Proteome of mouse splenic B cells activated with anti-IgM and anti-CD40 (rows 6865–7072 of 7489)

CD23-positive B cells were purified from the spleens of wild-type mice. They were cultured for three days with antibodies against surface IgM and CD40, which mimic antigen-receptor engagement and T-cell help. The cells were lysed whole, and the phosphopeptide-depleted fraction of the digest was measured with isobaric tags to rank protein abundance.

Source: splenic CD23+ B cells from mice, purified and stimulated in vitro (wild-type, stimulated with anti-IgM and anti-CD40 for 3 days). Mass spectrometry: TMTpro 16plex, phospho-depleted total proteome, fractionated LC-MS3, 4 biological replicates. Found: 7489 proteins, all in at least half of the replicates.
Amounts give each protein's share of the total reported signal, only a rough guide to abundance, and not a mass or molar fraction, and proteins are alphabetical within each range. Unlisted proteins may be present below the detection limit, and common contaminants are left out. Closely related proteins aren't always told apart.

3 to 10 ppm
- 1700030K09Rik (RIKEN cDNA 1700030K09 gene)
- Abcg3 (ATP-binding cassette sub-family G member 3)
- Actc1 (Uncharacterized protein)
- Adarb1 (Double-stranded RNA-specific editase 1)
- Adipor1 (Progestin and adipoQ receptor family member I)
- Adprm (Manganese-dependent ADP-ribose/CDP-alcohol diphosphatase)
- Afdn (Afadin)
- Agpat4 (1-acyl-sn-glycerol-3-phosphate acyltransferase delta)
- Akap1 (A-kinase anchor protein 1, mitochondrial)
- Alkbh2 (DNA oxidative demethylase ALKBH2)
- Ankrd46 (Ankyrin repeat domain-containing protein 46)
- Apba3 (Amyloid-beta A4 precursor protein-binding family A member 3)
- Apobec2 (C->U-editing enzyme APOBEC-2)
- Arf3 (ADP-ribosylation factor 3)
- Armcx3 (Armadillo repeat-containing X-linked protein 3)
- Atg10 (Ubiquitin-like-conjugating enzyme ATG10)
- BC035947 (BC035947 protein)
- Bcl9 (B-cell CLL/lymphoma 9 protein)
- Brdt (Bromodomain testis-specific protein)
- Brwd1 (Bromodomain and WD repeat-containing protein 1)
- Brwd3 (Bromodomain and WD repeat-containing protein 3)
- Bst2 (Bone marrow stromal antigen 2)
- Btbd2 (BTB (POZ) domain-containing 2)
- Bud23 (18S rRNA (guanine-N(7))-methyltransferase)
- Cables2 (CDK5 and ABL1 enzyme substrate 2)
- Cadm1 (Adhesion protein RA175N)
- Castor2 (Cytosolic arginine sensor for mTORC1 subunit 2)
- Cbx6 (Chromobox protein homolog 6)
- Ccndbp1 (Cyclin-D1-binding protein 1)
- Cd86 (T-lymphocyte activation antigen CD86)
- Cdc26 (Anaphase-promoting complex subunit CDC26)
- Cdh17 (Cadherin-17)
- Cdkn2a (Tumor suppressor ARF)
- Cebpzos (Protein CEBPZOS)
- Cecr2 (Chromatin remodeling regulator CECR2)
- Cep164 (Centrosomal protein of 164 kDa)
- Cfl2 (ADF-H domain-containing protein)
- Chchd7 (Coiled-coil-helix-coiled-coil-helix domain-containing protein 7)
- Clec12a (C-type lectin domain family 12 member A)
- Cmc2 (COX assembly mitochondrial protein 2 homolog)
- Cmtr2 (Cap-specific mRNA (nucleoside-2'-O-)-methyltransferase 2)
- Dad1 (Dolichyl-diphosphooligosaccharide--protein glycosyltransferase subunit DAD1)
- Dcaf6 (DDB1- and CUL4-associated factor 6)
- Ddhd1 (Phospholipase DDHD1)
- Derpc (Decreased expression in renal and prostate cancer protein)
- Dhcr7 (Dhcr7 protein)
- Dnaaf2 (Protein kintoun)
- Dvl1 (Segment polarity protein dishevelled homolog DVL-1)
- E2f2 (Transcription factor E2F2)
- Eef1akmt4 (EEF1A lysine methyltransferase 4)
- Endov (Endonuclease V)
- Entr1 (Endosome-associated-trafficking regulator 1)
- Eogt (EGF domain-specific O-linked N-acetylglucosamine transferase)
- Epha2 (Ephrin type-A receptor 2)
- Eppk1 (Epiplakin)
- Esrra (Steroid hormone receptor ERR1)
- F13a1 (TGc domain-containing protein)
- Fads1 (Acyl-CoA (8-3)-desaturase)
- Fam168b (Myelin-associated neurite-outgrowth inhibitor)
- Fam98c (Family with sequence similarity 98, member C)
- Fancf (Fanconi anemia group F protein)
- Fbxl17 (F-box domain-containing protein)
- Fbxo9 (F-box only protein 9)
- Fbxw7 (F-box/WD repeat-containing protein 7)
- Fchsd1 (F-BAR and double SH3 domains protein 1)
- Fez2 (Fasciculation and elongation protein zeta-2)
- Fhip1b (FHF complex subunit HOOK-interacting protein 1B)
- Fignl1 (Fidgetin-like protein 1)
- Flvcr1 (Choline/ethanolamine transporter FLVCR1)
- Foxj3 (Forkhead box protein J3)
- Garre1 (DUF4745 domain-containing protein)
- Ggact (Gamma-glutamylaminecyclotransferase)
- Gid4 (Glucose-induced degradation protein 4 homolog)
- Glipr1 (Glioma pathogenesis-related protein 1)
- Glyctk (Glycerate kinase)
- Gm4832 (40S ribosomal protein S24)
- Gng10 (Guanine nucleotide-binding protein G(I)/G(S)/G(O) subunit gamma-10)
- Gpr132 (Probable G-protein coupled receptor 132)
- Grb7 (Growth factor receptor-bound protein 7)
- Gtf2a2 (Transcription initiation factor IIA gamma chain)
- H13 (Histocompatibility 13)
- H1f10 (H1 histone family, member X)
- H2-Eb (MHC class II)
- H2-Q6 (Class Ib MHC antigen Qa-2)
- Hbp1 (HMG box-containing protein 1)
- HC (MAb 110 heavy chain)
- Ift74 (Intraflagellar transport protein 74 homolog)
- Igh (Igh protein)
- Igsf8 (Immunoglobulin superfamily member 8)
- Il17ra (Interleukin-17 receptor A)
- Ipmk (Kinase)
- Irgm2 (Immunity-related GTPase family M protein 2)
- Itgb3 (Integrin beta-3)
- Jagn1 (Protein jagunal homolog 1)
- Jaml (Junctional adhesion molecule-like)
- Kctd13 (BTB/POZ domain-containing adapter for CUL3-mediated RhoA degradation protein 1)
- Kiz (Centrosomal protein kizuna)
- Klhl42 (Kelch-like protein 42)
- Ksr2 (Kinase suppressor of Ras 2)
- Lbh (Protein LBH)
- Lig4 (DNA ligase)
- Lmbrd2 (G-protein coupled receptor-associated protein LMBRD2)
- Lmo4 (Lmo4 protein)
- Lyrm7 (Complex III assembly factor LYRM7)
- Mafk (Transcription factor MafK)
- Map3k11 (Mitogen-activated protein kinase kinase kinase 11)
- Maskbp3 (Multiple ankyrin repeats single KH domain-binding protein 3)
- Max (Protein max)
- Mblac1 (Metallo-beta-lactamase domain-containing protein 1)
- Mea1 (Male-enhanced antigen 1)
- Mfsd6 (Major facilitator superfamily domain-containing protein 6)
- Mgarp (Protein MGARP)
- Miga2 (Mitoguardin 2)
- Milr1 (Allergin-1)
- Mrpl14 (Large ribosomal subunit protein uL14m)
- Mrpl27 (Large ribosomal subunit protein bL27m)
- Mterf1a (Transcription termination factor 1a, mitochondrial)
- Mtf1 (Uncharacterized protein)
- Mtfr1 (Mitochondrial fission regulator 1)
- Myb (Cmyb_C domain-containing protein)
- Mzt2 (Mitotic-spindle organizing protein 2)
- ND2 (NADH-ubiquinone oxidoreductase chain 2)
- Nectin1 (Nectin-1)
- Nek3 (Serine/threonine-protein kinase Nek3)
- Nek6 (Serine/threonine-protein kinase Nek6)
- Nhlrc3 (NHL repeat-containing protein 3)
- Nt5dc2 (5'-nucleotidase domain-containing 2)
- Otub2 (Ubiquitin thioesterase OTUB2)
- P01661 (Ig kappa chain V-III region MOPC 63)
- Papss2 (3'-phosphoadenosine-5'-phosphosulfate synthase)
- Pdss2 (All trans-polyprenyl-diphosphate synthase PDSS2)
- Pfn2 (Profilin-2)
- Pinx1 (PIN2/TERF1-interacting telomerase inhibitor 1)
- Pld3 (5'-3' exonuclease PLD3)
- Polk (DNA polymerase kappa)
- Polr3gl (DNA-directed RNA polymerase III subunit RPC7-like)
- Ppp1r35 (Protein phosphatase 1 regulatory subunit 35)
- Ppt2 (Lysosomal thioesterase PPT2)
- Prr5 (Proline-rich protein 5)
- Ptpmt1 (TYR_PHOSPHATASE_2 domain-containing protein)
- Ptprs (Receptor-type tyrosine-protein phosphatase S)
- Q53VP8 (Kappa chain)
- Q8BTD0 (C2H2-type domain-containing protein)
- Ramac (RNA guanine-N7 methyltransferase activating subunit)
- Rapgef2 (Cyclic nucleotide ras GEF)
- Rfx3 (Transcription factor RFX3)
- Rhbdf2 (Inactive rhomboid protein 2)
- Ric8b (Chaperone Ric-8B)
- Rnf130 (E3 ubiquitin-protein ligase RNF130)
- Rnf138 (E3 ubiquitin-protein ligase RNF138)
- Rnf141 (RING finger protein 141)
- Rpain (RPA interacting protein alpha)
- Rufy2 (RUN and FYVE domain-containing 2)
- Sbno2 (Protein strawberry notch homolog 2)
- Scap (Sterol regulatory element-binding protein cleavage-activating protein)
- Scmh1 (Polycomb protein SCMH1)
- Scml4 (Sex comb on midleg-like protein 4)
- Sdc1 (Syndecan)
- Sgsh (N-sulfoglucosamine sulfohydrolase)
- Sirt3 (NAD-dependent protein deacetylase sirtuin-3)
- Slamf1 (Signaling lymphocytic activation molecule)
- Slc38a2 (Sodium-coupled neutral amino acid symporter 2)
- Slc52a2 (Solute carrier family 52, riboflavin transporter, member 2)
- Slc9a1 (Sodium/hydrogen exchanger)
- Slf1 (SMC5-SMC6 complex localization factor protein 1)
- Smad5 (Mothers against decapentaplegic homolog)
- Snx33 (Sorting nexin-33)
- Sos2 (Son of sevenless homolog 2)
- Spi1 (Transcription factor PU.1)
- Spop (Speckle-type POZ protein)
- Srrd (SRR1-like protein)
- Stradb (STE20-related kinase adapter protein beta)
- Sufu (Suppressor of fused homolog)
- Supt4h1b (Transcription elongation factor SPT4-B)
- Taf7l2 (Taf7l2)
- Tbc1d31 (TBC1 domain family member 31)
- Tex2 (Testis-expressed protein 2)
- Tfb2m (rRNA adenine N(6)-methyltransferase)
- Tm7sf2 (Tm7sf2 protein)
- Tmem175 (Endosomal/lysosomal proton channel TMEM175)
- Tnfrsf13b (Tumor necrosis factor receptor superfamily member 13B)
- Tnip3 (TNFAIP3-interacting protein 3)
- Tom1l2 (TOM1-like protein 2)
- Trim5 (Tripartite motif-containing 5)
- Trmo (tRNA (adenine(37)-N6)-methyltransferase)
- Trmt13 (tRNA:m(4)X modification enzyme TRM13)
- Tsen15 (tRNA-splicing endonuclease subunit Sen15)
- Tspan2 (Tetraspanin)
- Ttl (Tubulin--tyrosine ligase)
- Twnk (Twinkle mtDNA helicase)
- U2af1l4 (Splicing factor U2AF 26 kDa subunit)
- Ube2cbp (E3 ubiquitin-protein ligase E3D)
- Ube2w (Ubiquitin-conjugating enzyme E2 W)
- Uhrf1bp1 (UHRF1 (ICBP90)-binding protein 1)
- Urm1 (Ubiquitin-related modifier 1)
- Vamp2 (Synaptobrevin-2)
- Vma12 (Vacuolar ATPase assembly protein VMA12)
- Wdr19 (WD repeat-containing protein 19)
- Wdr20 (WD repeat-containing protein 20)
- X5J4N6 (IgM heavy chain VDJ region)
- Zc3hav1l (Zinc finger CCCH-type, antiviral 1-like)
- Zfp36 (mRNA decay activator protein ZFP36)
- Zfp36l2 (mRNA decay activator protein ZFP36L2)
- Zfp942 (Zinc finger protein 942)
- Znf526 (Zinc finger protein 526)
- Znf787 (Zinc finger protein 787)
- Zscan25 (Zinc finger protein 498)
- Zscan26 (Zinc finger and SCAN domain-containing protein 26)